Title: Dmel\CG7246, RE67794p, Drosophila melanogaster [Q9W397]

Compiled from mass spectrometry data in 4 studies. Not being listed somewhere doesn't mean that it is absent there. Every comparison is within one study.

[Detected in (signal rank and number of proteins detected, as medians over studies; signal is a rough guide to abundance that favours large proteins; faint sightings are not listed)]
* prepupa	rank 3400 of 6900 (1 study)
* S2R+ cells	rank 2900 of 4300 (1 study)
* larva	rank 3300 of 5000 (1 study)

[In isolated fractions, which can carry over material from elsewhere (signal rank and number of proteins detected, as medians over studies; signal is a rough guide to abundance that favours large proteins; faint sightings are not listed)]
* embryo, nuclear matrix	rank 370 of 1300 (1 study)
* L2-4 cells, chromatin	rank 990 of 3400 (1 study)